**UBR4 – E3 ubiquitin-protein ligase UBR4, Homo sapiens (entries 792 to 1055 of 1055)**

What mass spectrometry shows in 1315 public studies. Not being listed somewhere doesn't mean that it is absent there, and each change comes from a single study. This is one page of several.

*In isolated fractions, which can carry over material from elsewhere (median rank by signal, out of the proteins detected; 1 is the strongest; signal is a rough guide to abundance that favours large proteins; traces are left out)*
  cerebrospinal fluid, extracellular vesicles — no. 95 of 470 (1 study)
  metastatic melanoma tissue, extracellular vesicles — no. 350 of 6000 (1 study)
  MHCC97L cells, extracellular vesicles — no. 190 of 1500 (1 study)
  Man-13 embryonic stem cells, culture medium — no. 240 of 2300 (1 study)
  Jurkat cells, extracellular vesicles — no. 290 of 3100 (2 studies, 280 to 290)
  ARH-77 cells, cell surface — no. 280 of 2500 (1 study)
  ASC52telo cells, extracellular vesicles — no. 350 of 3700 (1 study)
  PANC-1 cells, extracellular vesicles — no. 290 of 2500 (1 study)
  H1299 cells, nuclear inclusions — no. 340 of 3300 (1 study)
  HEK293T cells, extracellular vesicles — no. 270 of 2100 (2 studies)
  HEK293T cells, microsomes — no. 470 of 6400 (1 study)
  RPMI 8226 cells, cell surface — no. 320 of 2900 (2 studies, 310 to 340)
  lung cancer cell lines, culture medium — no. 390 of 4100 (1 study)
  HNSCC cell lines, culture medium — no. 330 of 3000 (1 study)
  HPDE cells, culture medium — no. 270 of 2000 (1 study)
  LAPC-4 cells, extracellular vesicles — no. 460 of 5600 (1 study)
  cancer-associated fibroblasts, culture medium — no. 400 of 4100 (1 study)
  PANC-1 cells, cell surface — no. 240 of 1400 (1 study)
  MHCCLM3 cells, extracellular vesicles — no. 250 of 1500 (1 study)
  K562 cells, extracellular vesicles — no. 270 of 1700 (2 studies, 240 to 310)
  MT-2 cells, culture medium (Homo sapiens with human T-lymphotropic virus 1) — no. 190 of 830 (1 study)
  colorectal cancer cell lines, culture medium — no. 440 of 4100 (1 study)
  L363 cells, cell surface — no. 380 of 3000 (1 study)
  PNT2 cells, membranes — no. 380 of 3000 (1 study)
  HEK293 cells, cytosol — no. 420 of 3500 (1 study)
  pancreatic cancer cell lines, culture medium — no. 460 of 4100 (1 study)
  angular gyrus, Sarkosyl-soluble fraction — no. 460 of 4000 (1 study)
  HEK293T cells, FUS droplets — no. 350 of 2400 (1 study)
  fibroblasts, nucleus (Homo sapiens with Murine respirovirus) — no. 640 of 6600 (1 study)
  fibroblasts, nucleus — no. 670 of 6600 (1 study)
  MIA PaCa-2 cells, cell surface — no. 300 of 1300 (1 study)
  breast adipose tissue, extracellular vesicles — no. 400 of 2300 (1 study)
  PANC-1 cells, culture medium — no. 390 of 2200 (2 studies, 200 to 590)
  cerebral cortex, microvessels — no. 650 of 6100 (1 study)
  HaCaT cells, cell surface — no. 280 of 1100 (1 study)
  AMO-1 cells, cell surface — no. 480 of 3000 (2 studies, 270 to 690)
  HFFF-TERT fibroblasts, cell surface — no. 380 of 1900 (2 studies, 190 to 570)
  cerebral organoids, extracellular vesicles — no. 340 of 1300 (1 study)
  NCI-H358 cells in decellularized lung scaffold, extracellular matrix extract (Homo sapiens with Rattus norvegicus) — no. 520 of 3000 (1 study)
  HEK293 cells, polysome fractions 9-10 — no. 520 of 2900 (1 study)
  MDA-MB-231 cells, culture medium — no. 510 of 2700 (1 study)
  HCT116 cells, membranes — no. 480 of 2400 (1 study)
  HCT116 cells, cytoplasm — no. 550 of 3000 (2 studies, 320 to 790)
  glioblastoma cells, culture medium — no. 500 of 2300 (1 study)
  EBV B lymphoblastoid cells, cell surface — no. 550 of 2700 (1 study)
  HF-TERT fibroblasts, cell surface (Homo sapiens with human cytomegalovirus) — no. 440 of 1700 (1 study)
  retinal pigment epithelium, mitochondria-enriched fraction — no. 700 of 4100 (1 study)
  PC-3 cells, extracellular vesicles — no. 660 of 3600 (1 study)
  BV-173 cells, cell surface — no. 570 of 2500 (1 study)
  brain microvascular endothelial cells, extracellular vesicles — no. 450 of 1500 (1 study)
  pancreatic stellate cells, cell surface — no. 480 of 1800 (1 study)
  RPE1 cells, DNA-protein cross-links — no. 540 of 2200 (1 study)
  SH-SY5Y cells, mitochondria — no. 630 of 3000 (1 study)
  foreskin fibroblasts, cytoplasm — no. 900 of 5900 (1 study)
  HEK293 cells, soluble fraction — no. 770 of 4300 (1 study)
  Ewing sarcoma xenograft tumors, plasma membrane (Homo sapiens with Mus musculus) — no. 510 of 1800 (1 study)
  spinal cord, synaptoneurosomes — no. 900 of 5500 (1 study)
  LNCaP cells, extracellular vesicles — no. 750 of 3800 (1 study)
  virions (Human betaherpesvirus 5 with Homo sapiens) — no. 580 of 2300 (2 studies, 460 to 710)
  U2OS cells, microtubule-enriched residue — no. 660 of 2800 (1 study)
  trophectoderm stem cells, extracellular vesicles — no. 600 of 2300 (1 study)
  HEK293 cells, polysome fractions 11-20 — no. 610 of 2300 (1 study)
  BEL-1 cells, cell surface — no. 620 of 2300 (1 study)
  hippocampus, lysis buffer extract — no. 850 of 4300 (1 study)
  iPSC-derived motor neurons, synaptosomes — no. 760 of 3300 (1 study)
  KM12L4a cells, culture medium — no. 720 of 2700 (1 study)
  MDA-MB-468 cells, culture medium — no. 680 of 2400 (1 study)
  MIA PaCa-2 cells, culture medium — no. 700 of 2600 (2 studies, 640 to 760)
  KOPN-8 cells, cell surface — no. 640 of 2100 (1 study)
  TOM-1 cells, cell surface — no. 670 of 2300 (1 study)
  K562 cells, lysosomes — no. 860 of 3700 (1 study)
  iPSC-derived cardiac fibroblast matrix, decellularized extracellular matrix — no. 1100 of 5700 (1 study)
  SHEP21N cells, membranes — no. 850 of 3200 (1 study)
  liver, microsomes — no. 950 of 3800 (1 study)
  fetal cortex cerebroids, soluble ECM fraction — no. 820 of 2800 (1 study)
  SU-DHL-5 cells, chromatin — no. 900 of 3400 (1 study)
  MM.1S cells, cell surface — no. 840 of 2900 (1 study)
  bronchial epithelial cells, mucus — no. 1000 of 4000 (1 study)
  kidney organoids, cellular fraction — no. 1100 of 4100 (1 study)
  engineered vascular tissue, ECM-enriched extract (guanidine) — no. 1500 of 7800 (1 study)
  IMR-90 cells, insoluble fraction — no. 1500 of 7300 (1 study)
  nasal epithelial cells, mucus — no. 1100 of 4000 (1 study)
  HEK293F cells, cytoplasm — no. 1400 of 5700 (1 study)
  rhabdomyosarcoma cells, membranes — no. 1200 of 4500 (1 study)
  engineered vascular tissue, soluble extract — no. 1700 of 8100 (1 study)

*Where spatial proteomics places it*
  proteasome — U2OS cells, iPSC-CMs, CFBE41o- cells, A549 cells
  cytosol — NCI-H1975 cells, NCI-H2009 cells, NCI-H727 cells, HEK293 cells, THP-1 cells
  cytosol, including cytoskeleton — HCC827 cells, MCF7 cells, NCI-H322 cells, U251 cells

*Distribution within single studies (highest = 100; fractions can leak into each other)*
  SET-2 cells 100, UT-7 cells 87, HEL92.1.7 cells 80, Kasumi-1 cells 58, down to ML-2 cells 32
  COR-L24 cells 100, TT cells 78, SU.86.86 cells 60, KYSE-270 cells 46
  PNT2 cells membranes 100, SK-BR-3 cells membranes 37, Caco-2 cells membranes 29
  fractions of trophectoderm stem cells: nanovesicles 100, whole 49, extracellular vesicles 28
  BLM cells 100, SK-MEL-2 cells 81, K562 cells 78, Jurkat cells 63, down to MCF7 cells 48
  AsPC-1 cells 100, PANC-1 cells 88, Panc 10.05 cells 85, HPAC cells 76, down to MIA PaCa-2 cells 47
  Jurkat cells 100, HepG2 cells 88, RKO cells 84, GAMG cells 68, down to LNCaP cells 20
  reticulocytes 100, bone marrow reticulocytes 57, red blood cells 38
  fractions of neural stem cells: cytosol 100, whole 83, nucleus 23
  K562 cells 100, MOLM-16 cells 93, NOMO-1 cells 35
  fractions of HEK293T cells: microsomes 100, whole 71, REEP5-positive ER membrane vesicles 54
  fractions of MDA-MB-231 cells: small extracellular vesicles 100, blebbisomes 36, motile vesicles 26, large extracellular vesicles 22

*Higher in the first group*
  human Calu-3 cells; SARS-CoV-2 infection (24 h) vs mock: 1.4x (n=3)
  FACS-sorted erythroid cells from in vitro differentiation of human CD34+ hematopoietic stem and progenitor cells; orthochromatic stage vs polychromatophilic stage: 1.5x (n=4)
  human HCT116 cells with auxin-inducible degron-tagged UPF1; auxin-induced UPF1 depletion (24 h) vs DMSO: 1.7x (n=4)
  human HEK293T cells; MG132 vs DMSO in complete medium: 1.9x (n=4)
  human HEK293T cells; MG132 vs DMSO in cysteine-free medium: 2.3x (n=4)
  immature hepatocytes (day 16 of differentiation) derived from human embryonic stem cells; HNF4A DNA-binding domain deletion vs wild type, at day 16: 1.6x (n=4)
  small extracellular vesicles from the supernatant of human iPSC-derived astrocytes; TNFα and IL-1β stimulation (14 days) vs unstimulated: 1.9x (n=5)
  human iPSC-derived cardiomyocytes; day 60 vs day 5 of maturation, cTnC D65A mutant: 4.6x (n=3)
  macrophages differentiated from human induced pluripotent stem cells; IFNγ plus LPS (48 h) vs untreated: 1.6x (n=3)
  macrophages differentiated from human induced pluripotent stem cells; IFNγ plus LPS vs IL-4 (48 h): 1.6x (n=3)
  lysosomes isolated by Lyso-IP from human K562 CRISPRi cells (total lysosomal extract); ATP6V1E1 knockdown vs non-targeting control: 1.3x (n=3)
  immortalized human KM155C25 skeletal muscle satellite cells; differentiation day 4 (96 h) vs proliferating myoblasts (day -1): 1.3x (n=3)
  human LUHMES cells differentiated towards neurons in culture; day 15 of differentiation vs day 0, wild type: 1.6x (n=3)
  mitochondria isolated from human MOLM-13 Cas9-expressing leukemia cells; COX4I1 sgRNA vs control sgRNA: 1.6x (n=3)
  primary human myotubes differentiated in culture from skeletal muscle myoblasts in serum-free medium; day 10 vs day 1 of differentiation, without IGF1: 1.6x (n=4)
  primary human myotubes differentiated in culture from skeletal muscle myoblasts in serum-free medium; day 10 vs day 1 of differentiation, with IGF1: 1.9x (n=4)
  human RD embryonal rhabdomyosarcoma cells; STAU1 knockdown vs control: 2.3x (n=3)
  human SH-SY5Y neuroblastoma cells; retinoic acid in 3% FBS for 6 days vs undifferentiated: 1.6x (n=3)
  full-thickness skin biopsies from leg wounds of healthy older adults; 2 days after wounding vs 1 day after wounding: 1.4x (n=14)
  sonicate fluid from arthroplasty components removed at revision surgery from people; periprosthetic joint infection vs non-infectious arthroplasty failure: 2.6x (n=24)
  human SU-DHL-6 diffuse large B cell lymphoma cells; EZH2 inhibitor vs DMSO: 1.7x (n=4)
  culture supernatant of human THP-1 cells; TNF plus cycloheximide (24 h) vs before treatment: 6.1x (n=4)

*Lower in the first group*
  ascending colon biopsies from pediatric patients; Crohn's disease affected area vs control: 1.6x (n=32)
  human bone marrow reticulocytes vs human circulating reticulocytes isolated from peripheral blood; bone marrow (immature) reticulocytes vs circulating reticulocytes: 1.7x (n=4)
  brain tissue from human donors; c9+FTLD-TDP vs healthy control: 1.5x (n=10)
  human cerebral organoids derived from stem cells; day 25 vs day 0 of differentiation: 1.4x (n=4)
  human cerebral organoids derived from stem cells; day 43 vs day 0 of differentiation: 1.3x (n=4)
  conditioned medium of human DiFi colorectal cancer cells; 3D bioreactor vs 2D plate culture, exomeres: 3x (n=3)
  embryoid bodies differentiated from human hi12 iPSCs vs human hi12 induced pluripotent stem cells; embryoid bodies vs iPSCs: 1.4x (n=3)
  human induced pluripotent stem cells undergoing hepatogenic differentiation; day 12 of hepatogenic differentiation vs day 0 undifferentiated: 1.7x (n=4)
  human induced pluripotent stem cells undergoing hepatogenic differentiation; day 12 of HC3X differentiation vs day 0 undifferentiated: 1.7x (n=4)
  secreted proteins in serum-free conditioned medium of human HS-5 bone marrow stromal cells; LYN knockout vs wild type: quantified only in LYN WT (n=3)
  H9 human embryonic stem cells differentiating into induced neurons by NGN2 induction; day 2 vs day 0 of neuronal differentiation: 1.6x (n=2)
  H9 human embryonic stem cells differentiating into induced neurons by NGN2 induction; day 4 vs day 0 of neuronal differentiation: 1.8x (n=2)
  H9 human embryonic stem cells differentiating into induced neurons by NGN2 induction; day 6 vs day 0 of neuronal differentiation: 1.8x (n=2)
  H9 human embryonic stem cells differentiating into induced neurons by NGN2 induction; day 8 vs day 0 of neuronal differentiation: 1.9x (n=2); this study has 2 more such comparisons
  human ChiPS4 induced pluripotent stem cells; ML792 (400 nM, 48 h) vs DMSO vehicle: 1.7x (n=4)
  human KOLF2.1J iPSCs differentiated into neurons in culture; day 3 of neuronal differentiation vs undifferentiated iPSCs: 1.6x (n=5)
  human NGN3-inducible iPSC-derived neurons (NGN3m line) differentiated in culture; day 3 vs day 0 of doxycycline-induced NGN3 differentiation: 1.6x (n=3)
  human NGN3-inducible iPSC-derived neurons (NGN3m line) differentiated in culture; day 5 vs day 0 of doxycycline-induced NGN3 differentiation: 1.9x (n=3)
  human Ff-I01 iPSCs differentiated into hepatocyte-like cells in 2D culture; day 4 of differentiation vs day 0 iPSCs: 1.5x (n=2)
  human Ff-I01 iPSCs differentiated into hepatocyte-like cells in 2D culture; day 7 of differentiation vs day 0 iPSCs: 2.7x (n=3)
  human Ff-I01 iPSCs differentiated into hepatocyte-like cells in 2D culture; day 9 of differentiation vs day 0 iPSCs: 2x (n=3)
  human Ff-I01 iPSCs differentiated into hepatocyte-like cells in 2D culture; day 11 of differentiation vs day 0 iPSCs: 1.9x (n=3); this study has 3 more such comparisons
  human LNCaP prostate cancer cells vs human RWPE-1 benign prostate epithelial cells; LNCaP prostate cancer cells vs benign RWPE-1 cells, both in MEM: 1.8x (n=3)
  CD14+ monocytes purified from human peripheral blood and cultured 4 h in RPMI with 5% FCS; LPS (100 ng/ml, 4 h) vs unstimulated: 2.5x (n=5)
  3D neural stem cell spheroids derived from human SBAD2 iPSCs by neural induction vs human SBAD2 induced pluripotent stem cells; day 21 neural stem cells vs day 0 iPSCs: 1.7x (n=5)
  human PaTu-8902 pancreatic cancer cells; 500 nM brequinar (7 days) vs DMSO: 1.5x (n=3)
  human erythrocytes isolated from peripheral blood vs human circulating reticulocytes isolated from peripheral blood; erythrocytes vs circulating reticulocytes: 2.6x (n=4)
  formalin-fixed paraffin-embedded soft tissue sarcoma tumours from patients; synovial sarcoma vs undifferentiated pleomorphic sarcoma: 1.8x (n=8)
  patient-derived SU-DIPGXIII diffuse midline glioma cells; FB23-2 (8 µM, 24 h) vs DMSO: 2.5x (n=3)

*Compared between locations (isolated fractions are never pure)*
  extracellular vesicles isolated by density gradient from postmortem brain tissue of individuals with Alzheimer's disease; density fraction 4 (endo-lysosomal-enriched EVs) vs fraction 1 (plasma membrane-enriched EVs): 2.5x higher (n=8)
  Homo sapiens CD4+ T cells; nucleus vs cytosol, resting cells: 4.4x lower (n=3)
  Homo sapiens CD4+ T cells; membrane/organelle fraction vs cytosol, resting cells: 3.5x lower (n=3)
  Homo sapiens cultured cells; nucleus vs cytoplasm in mock-infected cells: 7.8x lower (n=4)
  conditioned medium of human DiFi colorectal cancer cells; supermeres vs extracellular vesicle pellet, 2D culture: 11x lower (n=3)
  conditioned medium of human DiFi colorectal cancer cells; exomeres vs extracellular vesicle pellet, 3D culture: 8.5x lower (n=3)
  conditioned medium of human DiFi colorectal cancer cells; supermeres vs extracellular vesicle pellet, 3D culture: quantified only in EV pellet 3D (n=3)
  Homo sapiens; embryonic stem cells vs foreskin fibroblasts: 1.6x higher (n=3)
  laser-capture microdissected formalin-fixed lung tissue from humans; fibroblastic foci vs IPF alveoli: 2.8x lower (n=12)
  Homo sapiens foreskin fibroblasts; nuclear vs cytoplasmic fraction, mock-infected: 3.9x lower (n=3)
  Homo sapiens HEK293F cells; nuclear fraction vs cytoplasmic fraction: 4.7x lower (n=4)
  human HEK293T cells expressing cleavable epitope-tagged SEC61b; microsomes vs cell lysate: 1.4x higher (n=3)
  Homo sapiens; hepatic stellate cells vs hepatocytes: 2.1x higher (n=3)
  Homo sapiens; HT-29 cells vs iPSCs: 1.4x lower (n=3)
  Homo sapiens; hiPS cells vs HEK293 cells, both carrying inducible KRAB-dCas9: 2.7x higher (n=3)
  Homo sapiens iPSC-derived cortical neurons; neurites vs somata, wild-type ZNF804A: 1.7x higher (n=5)
  Homo sapiens; liver sinusoidal endothelial cells vs hepatocytes: 2x higher (n=3)
  extracellular vesicles from human MDA-MB-231 breast cancer cells; MoVes vs small EVs: 3.7x lower (n=3)
  human neural stem cells; nucleus vs whole cell input: 3.4x lower (n=4)
  human neural stem cells; nucleus vs cytosol: 4.4x lower (n=4)
  Homo sapiens; stroma vs tumor epithelium: 2.7x lower (n=15)
  Homo sapiens; PC3 vs 22RV1 cells, both vehicle controls in full medium: 3x higher (n=2)
  human SW480 colorectal cancer cells; small membrane-bound remnants vs cell lysate: 13x higher (n=3)
  human SW620 colorectal cancer cells; small membrane-bound remnants vs cell lysate: 16x higher (n=3)
  Homo sapiens trophectoderm stem cells; extruded nanovesicles vs whole cell lysate: 1.7x higher (n=5)
  Homo sapiens trophectoderm stem cells; extracellular vesicles vs whole cell lysate: 1.7x lower (n=6)

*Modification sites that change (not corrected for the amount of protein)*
  S1647 and/or S1652 phosphorylation (Q5T4S7): differentiated human SGBS adipocytes at day 12 vs human SGBS preadipocytes; differentiated adipocytes (solvent) vs preadipocytes: 2.8x higher (n=4)
  S1733 phosphorylation (Q5T4S7): human PANC-1 pancreatic carcinoma cells; vvDD-IL2 vaccinia virus infection vs mock: 1.5x higher (n=4)
  S1754 phosphorylation (Q5T4S7): human retinal pigment epithelial cells; okadaic acid vs untreated: 5.7x higher (n=3)
  S1760 phosphorylation (Q5T4S7): human 59M ovarian cancer cells; CT45 siRNA vs control siRNA, carboplatin: 7.5x lower (n=4)
  S1760 phosphorylation (Q5T4S7): washed blood platelets from healthy adult volunteers; CRP-XL (10 µg/ml, 5 min) vs resting: 2.5x higher (n=5)
  S1760 phosphorylation (Q5T4S7): human NCI-H358 lung cancer cells; MRTX1257 (72 h) vs DMSO: 2.1x lower (n=4)
  S1760 phosphorylation (Q5T4S7): human OVCAR5 ovarian cancer cells; cisplatin for 24 h vs untreated, V5-CT45 cells: 57x higher (n=4)
  S1760 phosphorylation (Q5T4S7): human OVCAR-8 ovarian cancer cells; brigatinib (2.5 µM, 24 h) vs untreated: 17x lower (n=3)
  S1760 phosphorylation (Q5T4S7): human RPE1 epithelial cells; DYRK1B-SFB overexpression (doxycycline, 36 h) vs DYRK1B control line: 1.4x higher (n=2)
  S1760 phosphorylation (Q5T4S7): human RPE-1 retinal pigment epithelial cells; DYRK1A(WT)-SFB overexpression vs parental: 1.5x lower (n=4)
  S1760 phosphorylation (Q5T4S7): CMAS knockout THP-1 macrophages stimulated with LPS; lipid-tethered Siglec-9 glycopolypeptide vs vehicle, both with LPS for 5 min: 1.5x higher (n=3)
  S1762 phosphorylation (Q5T4S7): human NCI-H358 lung cancer cells; MRTX1257 (24 h) vs DMSO: 7.3x lower (n=4)
  S1763 phosphorylation (Q5T4S7): human BL-2 Burkitt lymphoma cells; 30 min anti-IgM stimulation vs unstimulated, both with DMSO solvent: 2.3x lower (n=2)
  S1763 phosphorylation (Q5T4S7): human Jurkat T cells; activation for 15 min vs unstimulated: 5x lower (n=3)
  S1763 phosphorylation (Q5T4S7): human Jurkat T cells; activation for 18 h vs unstimulated: 6.4x lower (n=3)
  S1763 phosphorylation (Q5T4S7): human OVCAR-8 ovarian cancer cells; brigatinib (2.5 µM, 24 h) vs untreated: 8.8x lower (n=3)
  S1763 phosphorylation (Q5T4S7): human retinal pigment epithelial cells; okadaic acid vs untreated: 1.6x higher (n=3)
  S1763 phosphorylation (Q5T4S7): human pluripotent stem cells differentiating into cerebral organoids; 8 days vs 0 min of differentiation: 1.6x lower (n=4)
  S178 phosphorylation (Q5T4S7): human BL-2 Burkitt lymphoma cells; 30 min anti-IgM stimulation vs unstimulated, both with DMSO solvent: 1.3x higher (n=2)
  S178 phosphorylation (Q5T4S7): human cardiac myocytes (HCM) in culture; 10% serum (10 min) vs untreated: 1.7x lower (n=4)
  S178 phosphorylation (Q5T4S7): human NCI-H358 lung cancer cells; MRTX1257 (24 h) vs DMSO: 1.3x lower (n=4)
  S178 phosphorylation (Q5T4S7): human NCI-H358 lung cancer cells; MRTX1257 (72 h) vs DMSO: 1.6x lower (n=4)
  S178 phosphorylation (Q5T4S7): human ML-1 cells; 10% serum (10 min) vs untreated: 1.7x lower (n=4)
  S178 phosphorylation (Q5T4S7): human retinal pigment epithelial cells; USP7 inhibitor (2 h) vs untreated: 1.5x higher (n=3)
  S178 phosphorylation (Q5T4S7): human retinal pigment epithelial cells; USP7 inhibitor (4 h) vs untreated: 1.6x higher (n=2)
  S178 phosphorylation (Q5T4S7): human SW-480 colorectal adenocarcinoma cells; LB-100 (4 µM, 12 h) vs untreated: 1.6x higher (n=4)
  S181 phosphorylation (Q5T4S7): human BL-2 Burkitt lymphoma cells; 30 min anti-IgM stimulation vs unstimulated, both with DMSO solvent: 1.3x higher (n=2)
  S181 phosphorylation (Q5T4S7): human NCI-H358 lung cancer cells; MRTX1257 (72 h) vs DMSO: 1.4x lower (n=4)
  S181 phosphorylation (Q5T4S7): human pluripotent stem cells differentiating into cerebral organoids; 4 days vs 0 min of differentiation: 1.3x lower (n=4)
  S181 phosphorylation (Q5T4S7): human pluripotent stem cells differentiating into cerebral organoids; 8 days vs 0 min of differentiation: 1.4x lower (n=4)
  S1947 phosphorylation (Q5T4S7): human BL-2 Burkitt lymphoma cells; 30 min anti-IgM stimulation vs unstimulated, both with DMSO solvent: 1.5x higher (n=2)
  S2718 phosphorylation (Q5T4S7): human 5637 bladder cancer cells; hypoxia and glucose deprivation vs normoxia and glucose-replete: 28x higher (n=3)
  S2718 phosphorylation (Q5T4S7): human cardiac myocytes (HCM) in culture; 10% serum (10 min) vs untreated: 29x higher (n=4)
  S2718 phosphorylation (Q5T4S7): human PANC-1 pancreatic carcinoma cells; vvDD-IL2 vaccinia virus infection vs mock: 1.3x lower (n=4)
  S2718 phosphorylation (Q5T4S7): differentiated human SGBS adipocytes at day 12; 2 µM rosiglitazone vs solvent control: 2.3x higher (n=4)
  S2719 phosphorylation (Q5T4S7): human PANC-1 pancreatic carcinoma cells; vvDD-IL2 vaccinia virus infection vs mock: 1.3x lower (n=4)
  S2719 phosphorylation (Q5T4S7): differentiated human SGBS adipocytes at day 12 vs human SGBS preadipocytes; differentiated adipocytes (solvent) vs preadipocytes: 1.9x lower (n=4)
  S2719 phosphorylation (Q5T4S7): human skin-derived mast cells cultured from skin; SCF (8 min) vs untreated: 1.7x lower (n=3)
  S2719 phosphorylation (Q5T4S7): human skin-derived mast cells cultured from foreskin tissue; SCF (8 min) vs untreated: 1.7x lower (n=3)
  S2722 phosphorylation (Q5T4S7): human 59M ovarian cancer cells; CT45 siRNA vs control siRNA, carboplatin: 3.2x higher (n=4)
  S2722 phosphorylation (Q5T4S7): human PANC-1 pancreatic carcinoma cells; vvDD-IL2 vaccinia virus infection vs mock: 1.5x lower (n=4)
  S2722 phosphorylation (Q5T4S7): human U251 glioblastoma cells; 10 µM ALGERNON (72 h) vs untreated: 1.7x lower (n=4)
  S2743 phosphorylation (Q5T4S7): human BL-2 Burkitt lymphoma cells; 30 min anti-IgM stimulation vs unstimulated, both with DMSO solvent: 1.6x higher (n=2)
  S2743 phosphorylation (Q5T4S7): human cardiac myocytes (HCM) in culture; 10% serum (10 min) vs untreated: 23x higher (n=4)
  S2743 phosphorylation (Q5T4S7): human OVCAR5 ovarian cancer cells; cisplatin for 24 h vs untreated, V5-CT45 cells: 2.2x lower (n=4)
  S2892 phosphorylation (Q5T4S7): human OVCAR5 ovarian cancer cells; cisplatin for 24 h vs untreated, V5 control cells: 2.7x higher (n=4)
  S2892 phosphorylation (Q5T4S7): human OVCAR5 ovarian cancer cells; cisplatin for 24 h vs untreated, V5-CT45 cells: 3.2x higher (n=4)
  S2895 phosphorylation (Q5T4S7): human OVCAR5 ovarian cancer cells; cisplatin for 24 h vs untreated, V5 control cells: 3.8x higher (n=4)
  S2895 phosphorylation (Q5T4S7): human OVCAR5 ovarian cancer cells; cisplatin for 24 h vs untreated, V5-CT45 cells: 3.8x higher (n=4)
  S2912 phosphorylation (Q5T4S7): differentiated human SGBS adipocytes at day 12; 2 µM rosiglitazone vs solvent control: 2.1x higher (n=4)
  S2912 phosphorylation (Q5T4S7): differentiated human SGBS adipocytes at day 12 vs human SGBS preadipocytes; differentiated adipocytes (solvent) vs preadipocytes: 1.5x higher (n=4)
  S362 phosphorylation (Q5T4S7): human BL-2 Burkitt lymphoma cells; 30 min anti-IgM stimulation vs unstimulated, both with DMSO solvent: 8x higher (n=2)
  S362 phosphorylation (Q5T4S7): washed blood platelets from healthy adult volunteers; CRP-XL (10 µg/ml, 5 min) vs resting: 4x higher (n=5)
  S362 phosphorylation (Q5T4S7): human BT-474 cells; 10% serum (10 min) vs untreated: 2.5x higher (n=4)
  S362 phosphorylation (Q5T4S7): human cardiac myocytes (HCM) in culture; 10% serum (10 min) vs untreated: 2.1x higher (n=4)
  S362 phosphorylation (Q5T4S7): human DLD-1 cells; 10% serum (10 min) vs untreated: 3.2x higher (n=4)
  S362 phosphorylation (Q5T4S7): human HaCaT cells; 10% serum (10 min) vs untreated: 4.5x higher (n=4)
  S362 phosphorylation (Q5T4S7): human HMEC-1 microvascular endothelial cells; calcium ionophore-derived EVs (30 min) vs PBS: 1.6x higher (n=3)
  S362 phosphorylation (Q5T4S7): human MIA PaCa-2 cells; 10% serum (10 min) vs untreated: 1.5x higher (n=4)
  S362 phosphorylation (Q5T4S7): human ML-1 cells; 10% serum (10 min) vs untreated: 1.6x higher (n=4)
  S362 phosphorylation (Q5T4S7): human skin-derived mast cells cultured from skin; SCF (8 min) vs untreated: quantified only in SCF 8 min (n=3)
  S362 phosphorylation (Q5T4S7): human skin-derived mast cells cultured from skin; SCF (30 min) vs untreated: quantified only in SCF 30 min (n=3)
  S362 phosphorylation (Q5T4S7): human skin-derived mast cells cultured from foreskin tissue; SCF (8 min) vs untreated: quantified only in SCF 8 min (n=3)
  S362 phosphorylation (Q5T4S7): human skin-derived mast cells cultured from foreskin tissue; SCF (30 min) vs untreated: quantified only in SCF 30 min (n=3)
  S362 phosphorylation (Q5T4S7): human SW-480 colorectal adenocarcinoma cells; LB-100 (4 µM, 12 h) vs untreated: 3.1x higher (n=4)
  S365 phosphorylation (Q5T4S7): human BL-2 Burkitt lymphoma cells; 30 min anti-IgM stimulation vs unstimulated, both with DMSO solvent: 8.2x higher (n=2)
  S3786 phosphorylation (Q5T4S7): human PANC-1 pancreatic carcinoma cells; vvDD-IL2 vaccinia virus infection vs mock: 2.5x higher (n=4)
  S3860 phosphorylation (Q5T4S7): human cardiac myocytes (HCM) in culture; 10% serum (10 min) vs untreated: 3.6x higher (n=4)
  S3860 phosphorylation (Q5T4S7): human ML-1 cells; 10% serum (10 min) vs untreated: 7.8x higher (n=4)
  S619 phosphorylation (Q5T4S7): differentiated human SGBS adipocytes at day 12; 2 µM rosiglitazone vs solvent control: 2.6x higher (n=4)
  S620 phosphorylation (Q5T4S7): human ML-1 cells; 10% serum (10 min) vs untreated: 1.7x lower (n=4)
  S620 phosphorylation (Q5T4S7): differentiated human SGBS adipocytes at day 12; 2 µM rosiglitazone vs solvent control: 1.5x higher (n=4)
  T1761 phosphorylation (Q5T4S7): human BL-2 Burkitt lymphoma cells; 30 min anti-IgM stimulation vs unstimulated, both with DMSO solvent: 2.7x higher (n=2)
  T1761 phosphorylation (Q5T4S7): human NCI-H358 lung cancer cells; MRTX1257 (24 h) vs DMSO: 4.4x lower (n=4)
  T1761 phosphorylation (Q5T4S7): human NCI-H358 lung cancer cells; MRTX1257 (72 h) vs DMSO: 2.4x lower (n=4)
  T1761 phosphorylation (Q5T4S7): human OVCAR-8 ovarian cancer cells; brigatinib (2.5 µM, 24 h) vs untreated: 4.7x lower (n=3)
  T1761 phosphorylation (Q5T4S7): human retinal pigment epithelial cells; okadaic acid vs untreated: 1.5x higher (n=3)
  T1761 phosphorylation (Q5T4S7): human SW837 colorectal cancer cells; MRTX1257 (24 h) vs DMSO: 1.5x lower (n=4)
  T2715 phosphorylation (Q5T4S7): human PANC-1 pancreatic carcinoma cells; vvDD-IL2 vaccinia virus infection vs mock: 1.4x lower (n=4)
  T2724 phosphorylation (Q5T4S7): human 59M ovarian cancer cells; CT45 siRNA vs control siRNA, carboplatin: 2.5x higher (n=4)
  T2724 phosphorylation (Q5T4S7): human PANC-1 pancreatic carcinoma cells; vvDD-IL2 vaccinia virus infection vs mock: 1.6x lower (n=4)
  T360 and/or T376 phosphorylation (Q5T4S7): human OVCAR-8 ovarian cancer cells; brigatinib (2.5 µM, 24 h) vs untreated: 6.3x lower (n=3)
  T3621 and/or T3625 phosphorylation (Q5T4S7): human PANC-1 pancreatic carcinoma cells; vvDD-IL2 vaccinia virus infection vs mock: 1.6x higher (n=4)
  T4810 phosphorylation (Q5T4S7): human cardiac myocytes (HCM) in culture; 10% serum (10 min) vs untreated: 5.2x lower (n=4)
  Y4096 phosphotyrosine (Q5T4S7): human TMD8 lymphoma cells expressing BTK; BTK L528W vs wild-type BTK, both DMSO-treated: 1.6x lower (n=2)
  Y4096 phosphotyrosine (Q5T4S7): human TMD8 lymphoma cells expressing BTK; pirtobrutinib vs DMSO in wild-type BTK cells: 1.6x lower (n=2)
  Y4096 phosphotyrosine (Q5T4S7): human TMD8 lymphoma cells expressing BTK; pirtobrutinib vs DMSO in BTK L528W cells: 1.7x lower (n=3)